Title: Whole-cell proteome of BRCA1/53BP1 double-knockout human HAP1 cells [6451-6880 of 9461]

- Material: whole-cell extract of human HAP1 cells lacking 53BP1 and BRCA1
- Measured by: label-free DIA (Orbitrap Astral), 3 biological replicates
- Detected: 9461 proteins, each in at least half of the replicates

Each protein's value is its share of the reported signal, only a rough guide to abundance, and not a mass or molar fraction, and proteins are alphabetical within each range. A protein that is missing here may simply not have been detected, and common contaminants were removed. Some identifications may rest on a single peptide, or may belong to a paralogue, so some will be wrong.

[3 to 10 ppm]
ABCA2 (ATP-binding cassette sub-family A member 2) [Q9BZC7]; ABCC10/ABCC5 (ATP-binding cassette sub-family C member 10) [Q5T3U5]; ABHD13 (Protein ABHD13) [Q7L211]; ACAP3 (Arf-GAP with coiled-coil, ANK repeat and PH domain-containing protein 3) [Q96P50]; ADAP1 (Arf-GAP with dual PH domain-containing protein 1) [O75689]; ADCY9 (Adenylate cyclase type 9) [O60503]; AFAP1 (Actin filament-associated protein 1) [Q8N556]; AGPAT5 (1-acyl-sn-glycerol-3-phosphate acyltransferase epsilon) [Q9NUQ2]; ALKBH7 (Alpha-ketoglutarate-dependent dioxygenase alkB homolog 7, mitochondrial) [Q9BT30]; ALKBH8 (tRNA (carboxymethyluridine(34)-5-O)-methyltransferase ALKBH8) [Q96BT7]; AMD1 (S-adenosylmethionine decarboxylase proenzyme) [P17707]; AMMECR1L (AMMECR1-like protein) [Q6DCA0]; ANKRD46 (Ankyrin repeat domain-containing protein 46) [Q86W74]; AP1S3 (AP-1 complex subunit sigma-3) [Q96PC3]; APBA2 (Amyloid-beta A4 precursor protein-binding family A member 2) [Q99767]; APEX2 (DNA-(apurinic or apyrimidinic site) endonuclease 2) [Q9UBZ4]; ARHGAP21 (Rho GTPase-activating protein 21) [Q5T5U3]; ARL15 (ADP-ribosylation factor-like protein 15) [Q9NXU5]; ARSK (Arylsulfatase K) [Q6UWY0]; ASL (Argininosuccinate lyase) [P04424]; ASNSD1 (Asparagine synthetase domain-containing protein 1) [Q9NWL6]; ATAD2B (ATPase family AAA domain-containing protein 2B) [Q9ULI0]; ATF7 (Cyclic AMP-dependent transcription factor ATF-7) [P17544]; ATRAID (All-trans retinoic acid-induced differentiation factor) [Q6UW56]; B4GALT7 (Beta-1,4-galactosyltransferase 7) [Q9UBV7].
BCAS3 (BCAS3 microtubule associated cell migration factor) [Q9H6U6]; BCL2 (Apoptosis regulator Bcl-2) [P10415]; BORCS6 (BLOC-1-related complex subunit 6) [Q96GS4]; BRPF3/BRPF1 (Bromodomain and PHD finger-containing protein 3) [Q9ULD4]; BRWD3 (Bromodomain and WD repeat-containing protein 3) [Q6RI45]; BTBD2/BTBD1 (BTB/POZ domain-containing protein 2) [Q9BX70]; C1orf43 (Protein C1orf43) [Q9BWL3]; C1orf50 (Uncharacterized protein C1orf50) [Q9BV19]; C2CD2L (Phospholipid transfer protein C2CD2L) [O14523]; C2orf68 (UPF0561 protein C2orf68) [Q2NKX9]; CABLES1 (CDK5 and ABL1 enzyme substrate 1) [Q8TDN4]; CALCOCO1 (Calcium-binding and coiled-coil domain-containing protein 1) [Q9P1Z2]; CARMIL2 (Capping protein, Arp2/3 and myosin-I linker protein 2) [Q6F5E8]; CASKIN2 (Caskin-2) [Q8WXE0]; CCDC117 (Coiled-coil domain-containing protein 117) [Q8IWD4]; CCDC186 (Coiled-coil domain-containing protein 186) [Q7Z3E2]; CCDC28A (Coiled-coil domain-containing protein 28A) [Q8IWP9]; CCDC32 (Coiled-coil domain-containing protein 32) [Q9BV29]; CCDC85B (Coiled-coil domain-containing protein 85B) [Q15834]; CCDC90B (Coiled-coil domain-containing protein 90B, mitochondrial) [Q9GZT6]; CCNC (Cyclin-C) [P24863]; CCND2 (G1/S-specific cyclin-D2) [P30279]; CDH6 (Cadherin-6) [P55285]; CDKN2C (Cyclin-dependent kinase 4 inhibitor C) [P42773]; CDS2 (Phosphatidate cytidylyltransferase 2) [O95674].
CECR2 (Chromatin remodeling regulator CECR2) [Q9BXF3]; CENPI (Centromere protein I) [Q92674]; CHMP6 (Charged multivesicular body protein 6) [Q96FZ7]; CHRNE (Acetylcholine receptor subunit epsilon) [Q04844]; CHTF8 (Chromosome transmission fidelity protein 8 homolog) [P0CG13]; CIAO3 (Cytosolic iron-sulfur assembly component 3) [Q9H6Q4]; CKM (Creatine kinase M-type) [P06732]; CLDN3 (Claudin-3) [O15551]; CLSTN1 (Calsyntenin-1) [O94985]; CMC4 (Cx9C motif-containing protein 4) [P56277]; CMTM6 (CKLF-like MARVEL transmembrane domain-containing protein 6) [Q9NX76]; CNOT6L (CCR4-NOT transcription complex subunit 6-like) [Q96LI5]; COBL (Protein cordon-bleu) [O75128]; COQ2 (4-hydroxybenzoate polyprenyltransferase, mitochondrial) [Q96H96]; CROT (Peroxisomal carnitine O-octanoyltransferase) [Q9UKG9]; CRYGD (Gamma-crystallin D) [P07320]; CSNK1G3 (Casein kinase I isoform gamma-3) [Q9Y6M4]; CTDSP1 (Carboxy-terminal domain RNA polymerase II polypeptide A small phosphatase 1) [Q9GZU7]; CTSH (Pro-cathepsin H) [P09668]; CYB561D2 (Transmembrane reductase CYB561D2) [O14569]; CYSTM1 (Cysteine-rich and transmembrane domain-containing protein 1) [Q9H1C7]; CYTH3 (Cytohesin-3) [O43739]; DCAF5 (DDB1- and CUL4-associated factor 5) [Q96JK2]; DEPTOR (DEP domain-containing mTOR-interacting protein) [Q8TB45]; DNAJB2 (DnaJ homolog subfamily B member 2) [P25686].
DOCK5 (Dedicator of cytokinesis protein 5) [Q9H7D0]; DPH7 (Diphthine methyltransferase) [Q9BTV6]; DPP10 (Inactive dipeptidyl peptidase 10) [Q8N608]; DPY19L3 (Protein C-mannosyl-transferase DPY19L3) [Q6ZPD9]; DTWD2 (tRNA-uridine aminocarboxypropyltransferase 2) [Q8NBA8]; DUSP11 (RNA/RNP complex-1-interacting phosphatase) [O75319]; DUSP14 (Dual specificity protein phosphatase 14) [O95147]; DUSP7 (Dual specificity protein phosphatase 7) [Q16829]; E4F1 (Transcription factor E4F1) [Q66K89]; EDEM3 (ER degradation-enhancing alpha-mannosidase-like protein 3) [Q9BZQ6]; EHD2 (EH domain-containing protein 2) [Q9NZN4]; EIF2AK1 (Eukaryotic translation initiation factor 2-alpha kinase 1) [Q9BQI3]; EME1 (Structure-specific endonuclease subunit EME1) [Q96AY2]; ENPP1 (Ectonucleotide pyrophosphatase/phosphodiesterase family member 1) [P22413]; EPHA4 (Ephrin type-A receptor 4) [P54764]; ERCC4 (DNA repair endonuclease XPF) [Q92889]; ERCC5 (DNA excision repair protein ERCC-5) [P28715]; ERVK-9/ERVK-7/ERVK-24/… (Endogenous retrovirus group K member 9 Pol protein) [P63128]; EURL (Protein EURL homolog) [Q9NYK6]; FA2H (Fatty acid 2-hydroxylase) [Q7L5A8]; FAM118A (Protein FAM118A) [Q9NWS6]; FAM118B (Protein FAM118B) [Q9BPY3]; FAM193A (Protein FAM193A) [P78312]; FAM234B (Protein FAM234B) [A2RU67]; FAM8A1 (Protein FAM8A1) [Q9UBU6].
FANCB (Fanconi anemia group B protein) [Q8NB91]; FAR2 (Fatty acyl-CoA reductase 2) [Q96K12]; FBXL6 (F-box/LRR-repeat protein 6) [Q8N531]; FBXO33 (F-box only protein 33) [Q7Z6M2]; FBXO42 (F-box only protein 42) [Q6P3S6]; FBXW4 (F-box/WD repeat-containing protein 4) [P57775]; FBXW8 (F-box/WD repeat-containing protein 8) [Q8N3Y1]; FDX2 (Ferredoxin-2, mitochondrial) [Q6P4F2]; FEZ2 (Fasciculation and elongation protein zeta-2) [Q9UHY8]; FHIP2B (FHF complex subunit HOOK-interacting protein 2B) [Q86V87]; FHOD3 (FH1/FH2 domain-containing protein 3) [Q2V2M9]; FITM2 (Acyl-coenzyme A diphosphatase FITM2) [Q8N6M3]; FLCN (Folliculin) [Q8NFG4]; FNDC10 (Fibronectin type III domain-containing protein 10) [F2Z333]; FNDC3B (Fibronectin type III domain-containing protein 3B) [Q53EP0]; FOXRED2 (FAD-dependent oxidoreductase domain-containing protein 2) [Q8IWF2]; FRMD8 (FERM domain-containing protein 8) [Q9BZ67]; FZR1 (Fizzy-related protein homolog) [Q9UM11]; GAB2 (GRB2-associated-binding protein 2) [Q9UQC2]; GABPB2 (GA-binding protein subunit beta-2) [Q8TAK5]; GALNS (N-acetylgalactosamine-6-sulfatase) [P34059]; GBA2 (Non-lysosomal glucosylceramidase) [Q9HCG7]; GDAP2 (Ganglioside-induced differentiation-associated protein 2) [Q9NXN4]; GDE1 (Glycerophosphodiester phosphodiesterase 1) [Q9NZC3]; GGT7 (Glutathione hydrolase 7) [Q9UJ14].
GID4 (Glucose-induced degradation protein 4 homolog) [Q8IVV7]; GIT2 (ARF GTPase-activating protein GIT2) [Q14161]; GMEB1 (Glucocorticoid modulatory element-binding protein 1) [Q9Y692]; GMFG (Glia maturation factor gamma) [O60234]; GPATCH2 (G patch domain-containing protein 2) [Q9NW75]; GPBP1 (Vasculin) [Q86WP2]; GPSM2 (G-protein-signaling modulator 2) [P81274]; GRAMD1A (Protein Aster-A) [Q96CP6]; GREB1L/GREB1 (GREB1-like protein) [Q9C091]; GSTM3/GSTM2/GSTM5 (Glutathione S-transferase Mu 3) [P21266]; HDAC7 (Histone deacetylase 7) [Q8WUI4]; HOMER2 (Homer protein homolog 2) [Q9NSB8]; HOMEZ (Homeobox and leucine zipper protein Homez) [Q8IX15]; HOXB4 (Homeobox protein Hox-B4) [P17483]; ICE1 (Little elongation complex subunit 1) [Q9Y2F5]; IPPK (Inositol-pentakisphosphate 2-kinase) [Q9H8X2]; IQSEC1 (IQ motif and SEC7 domain-containing protein 1) [Q6DN90]; ISL1/ISL2 (Insulin gene enhancer protein ISL-1) [P61371]; JMJD4 (2-oxoglutarate and iron-dependent oxygenase JMJD4) [Q9H9V9]; KCTD5 (BTB/POZ domain-containing protein KCTD5) [Q9NXV2]; KCTD9 (BTB/POZ domain-containing protein KCTD9) [Q7L273]; KDM1B (Lysine-specific histone demethylase 2) [Q8NB78]; KIT (Mast/stem cell growth factor receptor Kit) [P10721]; KLF13 (Krueppel-like factor 13) [Q9Y2Y9]; KLHDC3 (Kelch domain-containing protein 3) [Q9BQ90].
KLHL18 (Kelch-like protein 18) [O94889]; KMT2B (Histone-lysine N-methyltransferase 2B) [Q9UMN6]; KMT2D (Histone-lysine N-methyltransferase 2D) [O14686]; KSR1 (Kinase suppressor of Ras 1) [Q8IVT5]; LCOR (Ligand-dependent corepressor) [Q96JN0]; LDAF1 (Lipid droplet assembly factor 1) [Q96B96]; LDLRAP1 (Low density lipoprotein receptor adapter protein 1) [Q5SW96]; LGALS8 (Galectin-8) [O00214]; LGR4 (Leucine-rich repeat-containing G-protein coupled receptor 4) [Q9BXB1]; LGSN (Lengsin) [Q5TDP6]; LHPP (Phospholysine phosphohistidine inorganic pyrophosphate phosphatase) [Q9H008]; LIMK2 (LIM domain kinase 2) [P53671]; LIN9 (Protein lin-9 homolog) [Q5TKA1]; LIX1L (LIX1-like protein) [Q8IVB5]; LPIN1/LPIN2 (Phosphatidate phosphatase LPIN1) [Q14693]; LPIN3 (Phosphatidate phosphatase LPIN3) [Q9BQK8]; LRP4 (Low-density lipoprotein receptor-related protein 4) [O75096]; LRRC45 (Leucine-rich repeat-containing protein 45) [Q96CN5]; LSM11 (U7 snRNA-associated Sm-like protein LSm11) [P83369]; MADD (MAP kinase-activating death domain protein) [Q8WXG6]; MAMLD1 (Mastermind-like domain-containing protein 1) [Q13495]; MAP2 (Microtubule-associated protein 2) [P11137]; MAP2K5 (Dual specificity mitogen-activated protein kinase kinase 5) [Q13163]; MAP3K15 (Mitogen-activated protein kinase kinase kinase 15) [Q6ZN16]; MAP3K4 (Mitogen-activated protein kinase kinase kinase 4) [Q9Y6R4].
MAPK12 (Mitogen-activated protein kinase 12) [P53778]; MAPK7 (Mitogen-activated protein kinase 7) [Q13164]; MAPK8 (Mitogen-activated protein kinase 8) [P45983]; MAPKAP1 (Target of rapamycin complex 2 subunit MAPKAP1) [Q9BPZ7]; MARCHF6 (E3 ubiquitin-protein ligase MARCHF6) [O60337]; MBIP (MAP3K12-binding inhibitory protein 1) [Q9NS73]; MBTD1 (MBT domain-containing protein 1) [Q05BQ5]; MCM10 (Protein MCM10 homolog) [Q7L590]; MCM8 (DNA helicase MCM8) [Q9UJA3]; MCUB (Calcium uniporter regulatory subunit MCUb, mitochondrial) [Q9NWR8]; MED6 (Mediator of RNA polymerase II transcription subunit 6) [O75586]; MEF2C (Myocyte-specific enhancer factor 2C) [Q06413]; METTL6 (tRNA N(3)-cytidine methyltransferase METTL6) [Q8TCB7]; METTL8 (tRNA N(3)-cytidine methyltransferase METTL8, mitochondrial) [Q9H825]; MFSD1 (Lysosomal dipeptide transporter MFSD1) [Q9H3U5]; MFSD10 (Major facilitator superfamily domain-containing protein 10) [Q14728]; MGAT1 (Alpha-1,3-mannosyl-glycoprotein 2-beta-N-acetylglucosaminyltransferase) [P26572]; MGRN1 (E3 ubiquitin-protein ligase MGRN1) [O60291]; MIER2 (Mesoderm induction early response protein 2) [Q8N344]; MINK1 (Misshapen-like kinase 1) [Q8N4C8]; MKS1 (Tectonic-like complex member MKS1) [Q9NXB0]; MLLT10 (Protein AF-10) [P55197]; MMAA (Methylmalonic aciduria type A protein, mitochondrial) [Q8IVH4]; MOXD1 (DBH-like monooxygenase protein 1) [Q6UVY6]; MPV17L2 (Mpv17-like protein 2) [Q567V2].
MRM2 (rRNA methyltransferase 2, mitochondrial) [Q9UI43]; MRTFA (Myocardin-related transcription factor A) [Q969V6]; MTERF1 (Transcription termination factor 1, mitochondrial) [Q99551]; MTERF4 (Transcription termination factor 4, mitochondrial) [Q7Z6M4]; MTFMT (Methionyl-tRNA formyltransferase, mitochondrial) [Q96DP5]; MVB12B (Multivesicular body subunit 12B) [Q9H7P6]; MYBL2 (Myb-related protein B) [P10244]; NAF1 (H/ACA ribonucleoprotein complex non-core subunit NAF1) [Q96HR8]; NCOA2 (Nuclear receptor coactivator 2) [Q15596]; NCOA3 (Nuclear receptor coactivator 3) [Q9Y6Q9]; NDUFB1 (NADH dehydrogenase [ubiquinone] 1 beta subcomplex subunit 1) [O75438]; NECTIN1 (Nectin-1) [Q15223]; NEK2 (Serine/threonine-protein kinase Nek2) [P51955]; NFIB (Nuclear factor 1 B-type) [O00712]; NHEJ1 (Non-homologous end-joining factor 1) [Q9H9Q4]; NHSL2 (NHS-like protein 2) [Q5HYW2]; NIBAN1 (Protein Niban 1) [Q9BZQ8]; NME6 (Nucleoside diphosphate kinase 6) [O75414]; NPAT (Protein NPAT) [Q14207]; NR2F2/NR2F1 (COUP transcription factor 2) [P24468]; NRDE2 (Nuclear exosome regulator NRDE2) [Q9H7Z3]; NSD1 (Histone-lysine N-methyltransferase, H3 lysine-36 specific) [Q96L73]; NTAQ1 (Protein N-terminal glutamine amidohydrolase) [Q96HA8]; NUS1 (Dehydrodolichyl diphosphate synthase complex subunit NUS1) [Q96E22]; OGFRL1 (Opioid growth factor receptor-like protein 1) [Q5TC84].
OMA1 (Metalloendopeptidase OMA1, mitochondrial) [Q96E52]; ORC1 (Origin recognition complex subunit 1) [Q13415]; OTUD7B (OTU domain-containing protein 7B) [Q6GQQ9]; PAAT (ATPase PAAT) [Q9H8K7]; PAGR1 (PAXIP1-associated glutamate-rich protein 1) [Q9BTK6]; PALM3 (Paralemmin-3) [A6NDB9]; PANK1 (Pantothenate kinase 1) [Q8TE04]; PBLD (Phenazine biosynthesis-like domain-containing protein) [P30039]; PCMTD2 (Protein-L-isoaspartate O-methyltransferase domain-containing protein 2) [Q9NV79]; PECR (Peroxisomal trans-2-enoyl-CoA reductase) [Q9BY49]; PEX10 (Peroxisome biogenesis factor 10) [O60683]; PEX13 (Peroxisomal membrane protein PEX13) [Q92968]; PEX7 (Peroxisomal targeting signal 2 receptor) [O00628]; PFN3 (Profilin-3) [P60673]; PGAP2 (Acyltransferase PGAP2) [Q9UHJ9]; PGM5 (Phosphoglucomutase-like protein 5) [Q15124]; PHAF1 (Phagosome assembly factor 1) [Q9BSU1]; PHC1 (Polyhomeotic-like protein 1) [P78364]; PHF19 (PHD finger protein 19) [Q5T6S3]; PIGA (Phosphatidylinositol N-acetylglucosaminyltransferase subunit A) [P37287]; PIGM (GPI alpha-1,4-mannosyltransferase I, catalytic subunit) [Q9H3S5]; PITPNM1 (Membrane-associated phosphatidylinositol transfer protein 1) [O00562]; PKNOX1 (Homeobox protein PKNOX1) [P55347]; PLEKHA8 (Pleckstrin homology domain-containing family A member 8) [Q96JA3]; PLEKHG1 (Pleckstrin homology domain-containing family G member 1) [Q9ULL1].
PLEKHG5 (Pleckstrin homology domain-containing family G member 5) [O94827]; PLEKHH3 (Pleckstrin homology domain-containing family H member 3) [Q7Z736]; PLPP1 (Phospholipid phosphatase 1) [O14494]; PLXNC1 (Plexin-C1) [O60486]; PNKP (Bifunctional polynucleotide phosphatase/kinase) [Q96T60]; POC1B (POC1 centriolar protein homolog B) [Q8TC44]; POFUT2 (GDP-fucose protein O-fucosyltransferase 2) [Q9Y2G5]; POMGNT2 (Protein O-linked-mannose beta-1,4-N-acetylglucosaminyltransferase 2) [Q8NAT1]; POMP (Proteasome maturation protein) [Q9Y244]; PPDPF (Pancreatic progenitor cell differentiation and proliferation factor) [Q9H3Y8]; PPP3CB (Serine/threonine-protein phosphatase 2B catalytic subunit beta isoform) [P16298]; PRDM2 (PR domain zinc finger protein 2) [Q13029]; PRKAA2 (5'-AMP-activated protein kinase catalytic subunit alpha-2) [P54646]; PRKD3 (Serine/threonine-protein kinase D3) [O94806]; PROSER1 (Proline and serine-rich protein 1) [Q86XN7]; PRR12 (Proline-rich protein 12) [Q9ULL5]; PRR3 (Proline-rich protein 3) [P79522]; PSMB10 (Proteasome subunit beta type-10) [P40306]; PTPN14 (Tyrosine-protein phosphatase non-receptor type 14) [Q15678]; PTRH1 (Peptidyl-tRNA hydrolase) [Q86Y79]; PYGO2 (Pygopus homolog 2) [Q9BRQ0]; PYROXD1 (Pyridine nucleotide-disulfide oxidoreductase domain-containing protein 1) [Q8WU10]; RAB3IP (Rab-3A-interacting protein) [Q96QF0]; RAB43 (Ras-related protein Rab-43) [Q86YS6]; RABEP2 (Rab GTPase-binding effector protein 2) [Q9H5N1].
RABGAP1L (Rab GTPase-activating protein 1-like) [Q5R372]; RAD17 (Cell cycle checkpoint protein RAD17) [O75943]; RAD9A (Cell cycle checkpoint control protein RAD9A) [Q99638]; RALGPS2 (Ras-specific guanine nucleotide-releasing factor RalGPS2) [Q86X27]; RASSF7 (Ras association domain-containing protein 7) [Q02833]; RC3H1 (Roquin-1) [Q5TC82]; RCBTB1 (RCC1 and BTB domain-containing protein 1) [Q8NDN9]; RCCD1 (RCC1 domain-containing protein 1) [A6NED2]; REEP3 (Receptor expression-enhancing protein 3) [Q6NUK4]; RFWD3 (E3 ubiquitin-protein ligase RFWD3) [Q6PCD5]; RIOK3 (Serine/threonine-protein kinase RIO3) [O14730]; RLIM (E3 ubiquitin-protein ligase RLIM) [Q9NVW2]; RNF10 (E3 ubiquitin-protein ligase RNF10) [Q8N5U6]; RNF126 (E3 ubiquitin-protein ligase RNF126) [Q9BV68]; RNF170 (E3 ubiquitin-protein ligase RNF170) [Q96K19]; RNF185 (E3 ubiquitin-protein ligase RNF185) [Q96GF1]; RNF31 (E3 ubiquitin-protein ligase RNF31) [Q96EP0]; RNF4 (E3 ubiquitin-protein ligase RNF4) [P78317]; RNF5 (E3 ubiquitin-protein ligase RNF5) [Q99942]; RNFT2 (E3 ubiquitin-protein ligase RNFT2) [Q96EX2]; RSPRY1 (RING finger and SPRY domain-containing protein 1) [Q96DX4]; RXRA (Retinoic acid receptor RXR-alpha) [P19793]; SCARF2 (Scavenger receptor class F member 2) [Q96GP6]; SCYL3 (Protein-associating with the carboxyl-terminal domain of ezrin) [Q8IZE3]; SDHAF3 (Succinate dehydrogenase assembly factor 3, mitochondrial) [Q9NRP4].
SEC61A2 (Protein transport protein Sec61 subunit alpha isoform 2) [Q9H9S3]; SELENBP1 (Methanethiol oxidase) [Q13228]; SERGEF (Secretion-regulating guanine nucleotide exchange factor) [Q9UGK8]; SERPING1 (Plasma protease C1 inhibitor) [P05155]; SESTD1 (SEC14 domain and spectrin repeat-containing protein 1) [Q86VW0]; SHKBP1 (SH3KBP1-binding protein 1) [Q8TBC3]; SHQ1 (Protein SHQ1 homolog) [Q6PI26]; SIRT2 (NAD-dependent protein deacetylase sirtuin-2) [Q8IXJ6]; SIVA1 (Apoptosis regulatory protein Siva) [O15304]; SLC25A46 (Mitochondrial outer membrane protein SLC25A46) [Q96AG3]; SLC35C1 (GDP-fucose transporter 1) [Q96A29]; SLC38A10 (Solute carrier family 38 member 10) [Q9HBR0]; SLC39A3 (Zinc transporter ZIP3) [Q9BRY0]; SLC39A6 (Zinc transporter ZIP6) [Q13433]; SLC66A2 (Solute carrier family 66 member 2) [Q8N2U9]; SMAD9/SMAD1 (Mothers against decapentaplegic homolog 9) [O15198]; SMCR8 (Guanine nucleotide exchange protein SMCR8) [Q8TEV9]; SMIM20 (Small integral membrane protein 20) [Q8N5G0]; SMIM8 (Small integral membrane protein 8) [Q96KF7]; SNAPC1 (snRNA-activating protein complex subunit 1) [Q16533]; SNRNP48 (U11/U12 small nuclear ribonucleoprotein 48 kDa protein) [Q6IEG0]; SNX30 (Sorting nexin-30) [Q5VWJ9]; SOX13 (Transcription factor SOX-13) [Q9UN79]; SOX21 (Transcription factor SOX-21) [Q9Y651]; SP2 (Transcription factor Sp2) [Q02086].
SPATA20 (Spermatogenesis-associated protein 20) [Q8TB22]; SPOP (Speckle-type POZ protein) [O43791]; SREK1IP1 (Protein SREK1IP1) [Q8N9Q2]; SRSF12 (Serine/arginine-rich splicing factor 12) [Q8WXF0]; SRSF8 (Serine/arginine-rich splicing factor 8) [Q9BRL6]; STC2 (Stanniocalcin-2) [O76061]; STEAP2 (Metalloreductase STEAP2) [Q8NFT2]; STMN3 (Stathmin-3) [Q9NZ72]; STOML1 (Stomatin-like protein 1) [Q9UBI4]; STRADA (STE20-related kinase adapter protein alpha) [Q7RTN6]; SULF2 (Extracellular sulfatase Sulf-2) [Q8IWU5]; TADA1 (Transcriptional adapter 1) [Q96BN2]; TAF12 (Transcription initiation factor TFIID subunit 12) [Q16514]; TAGLN3 (Transgelin-3) [Q9UI15]; TANC1 (Protein TANC1) [Q9C0D5]; TAP2 (Antigen peptide transporter 2) [Q03519]; TAPT1 (Transmembrane anterior posterior transformation protein 1 homolog) [Q6NXT6]; TARS3 (Threonine--tRNA ligase 2, cytoplasmic) [A2RTX5]; TATDN3 (Deoxyribonuclease TATDN3) [Q17R31]; TBC1D22B (TBC1 domain family member 22B) [Q9NU19]; TBC1D8B/TBC1D8 (TBC1 domain family member 8B) [Q0IIM8]; TCTN3 (Tectonic-3) [Q6NUS6]; TDRKH (Tudor and KH domain-containing protein) [Q9Y2W6]; TECPR1 (Tectonin beta-propeller repeat-containing protein 1) [Q7Z6L1]; TEDC1 (Tubulin epsilon and delta complex protein 1) [Q86SX3].
TGFB1I1 (Transforming growth factor beta-1-induced transcript 1 protein) [O43294]; TGFBRAP1 (Transforming growth factor-beta receptor-associated protein 1) [Q8WUH2]; THTPA (Thiamine-triphosphatase) [Q9BU02]; TIMM17A (Mitochondrial import inner membrane translocase subunit Tim17-A) [Q99595]; TMEM128 (Transmembrane protein 128) [Q5BJH2]; TMEM131 (Transmembrane protein 131) [Q92545]; TMEM184C (Transmembrane protein 184C) [Q9NVA4]; TMEM19 (Transmembrane protein 19) [Q96HH6]; TMEM222 (Transmembrane protein 222) [Q9H0R3]; TMEM237 (Transmembrane protein 237) [Q96Q45]; TMEM263 (Transmembrane protein 263) [Q8WUH6]; TMEM68 (DGAT1/2-independent enzyme synthesizing storage lipids) [Q96MH6]; TNFAIP2 (Tumor necrosis factor alpha-induced protein 2) [Q03169]; TNK2 (Activated CDC42 kinase 1) [Q07912]; TPGS1 (Tubulin polyglutamylase complex subunit 1) [Q6ZTW0]; TPRG1L (Tumor protein p63-regulated gene 1-like protein) [Q5T0D9]; TPST1 (Protein-tyrosine sulfotransferase 1) [O60507]; TRADD (Tumor necrosis factor receptor type 1-associated DEATH domain protein) [Q15628]; TRAM1 (Translocating chain-associated membrane protein 1) [Q15629]; TRIM13 (E3 ubiquitin-protein ligase TRIM13) [O60858]; TRIM47 (E3 ubiquitin-protein ligase TRIM47) [Q96LD4]; TRNAU1AP (tRNA selenocysteine 1-associated protein 1) [Q9NX07]; TRUB2 (Pseudouridylate synthase TRUB2, mitochondrial) [O95900]; TSC22D2 (TSC22 domain family protein 2) [O75157]; TSPAN13 (Tetraspanin-13) [O95857].
TTC13 (Tetratricopeptide repeat protein 13) [Q8NBP0]; TTC33 (Tetratricopeptide repeat protein 33) [Q6PID6]; TTC39C (Tetratricopeptide repeat protein 39C) [Q8N584]; TTC7B (Tetratricopeptide repeat protein 7B) [Q86TV6]; TUBGCP6 (Gamma-tubulin complex component 6) [Q96RT7]; TXNL4B (Thioredoxin-like protein 4B) [Q9NX01]; TYRO3 (Tyrosine-protein kinase receptor TYRO3) [Q06418]; UBE2J2 (Ubiquitin-conjugating enzyme E2 J2) [Q8N2K1]; UBN2 (Ubinuclein-2) [Q6ZU65]; UBTD1 (Ubiquitin domain-containing protein 1) [Q9HAC8]; UBXN2A (UBX domain-containing protein 2A) [P68543]; UHRF2 (E3 ubiquitin-protein ligase UHRF2) [Q96PU4]; ULBP1/ULBP3 (UL16-binding protein 1) [Q9BZM6]; UPP1 (Uridine phosphorylase 1) [Q16831]; USP27X (Ubiquitin carboxyl-terminal hydrolase 27) [A6NNY8]; USP31 (Ubiquitin carboxyl-terminal hydrolase 31) [Q70CQ4]; USP32 (Ubiquitin carboxyl-terminal hydrolase 32) [Q8NFA0]; USP42 (Ubiquitin carboxyl-terminal hydrolase 42) [Q9H9J4]; USP6NL (USP6 N-terminal-like protein) [Q92738]; VAMP4 (Vesicle-associated membrane protein 4) [O75379]; VGLL4 (Transcription cofactor vestigial-like protein 4) [Q14135]; VPS13D (Intermembrane lipid transfer protein VPS13D) [Q5THJ4]; VPS8 (Vacuolar protein sorting-associated protein 8 homolog) [Q8N3P4]; VTI1A (Vesicle transport through interaction with t-SNAREs homolog 1A) [Q96AJ9]; WASHC2C (WASH complex subunit 2C) [Q9Y4E1].
WDFY3 (WD repeat and FYVE domain-containing protein 3) [Q8IZQ1]; WDR17 (WD repeat-containing protein 17) [Q8IZU2]; WDR7 (WD repeat-containing protein 7) [Q9Y4E6]; WRN (Bifunctional 3'-5' exonuclease/ATP-dependent helicase WRN) [Q14191]; WWC3 (Protein WWC3) [Q9ULE0]; WWP2 (NEDD4-like E3 ubiquitin-protein ligase WWP2) [O00308]; ZBTB14 (Zinc finger and BTB domain-containing protein 14) [O43829]; ZBTB21 (Zinc finger and BTB domain-containing protein 21) [Q9ULJ3]; ZBTB39 (Zinc finger and BTB domain-containing protein 39) [O15060]; ZBTB9 (Zinc finger and BTB domain-containing protein 9) [Q96C00]; ZC3H8 (Zinc finger CCCH domain-containing protein 8) [Q8N5P1]; ZCCHC7 (Zinc finger CCHC domain-containing protein 7) [Q8N3Z6]; ZDHHC3 (Palmitoyltransferase ZDHHC3) [Q9NYG2]; ZDHHC5 (Palmitoyltransferase ZDHHC5) [Q9C0B5]; ZFAND2B (AN1-type zinc finger protein 2B) [Q8WV99]; ZFAND3 (AN1-type zinc finger protein 3) [Q9H8U3]; ZFP36L2 (mRNA decay activator protein ZFP36L2) [P47974]; ZFYVE1 (Zinc finger FYVE domain-containing protein 1) [Q9HBF4]; ZMIZ1 (Zinc finger MIZ domain-containing protein 1) [Q9ULJ6]; ZNF143 (Zinc finger protein 143) [P52747]; ZNF316 (Zinc finger protein 316) [A6NFI3]; ZNF431/ZNF92 (Zinc finger protein 431) [Q8TF32]; ZNF516 (Zinc finger protein 516) [Q92618]; ZNF668 (Zinc finger protein 668) [Q96K58]; ZNF709 (Zinc finger protein 709) [Q8N972].
ZNF770 (Zinc finger protein 770) [Q6IQ21]; ZNF8 (Zinc finger protein 8) [P17098]; ZNF845 (Zinc finger protein 845) [Q96IR2]; ZNG1B/ZNG1A/ZNG1C/… (Zinc-regulated GTPase metalloprotein activator 1B) [Q8IUF1]; ZSCAN25 (Zinc finger and SCAN domain-containing protein 25) [Q6NSZ9].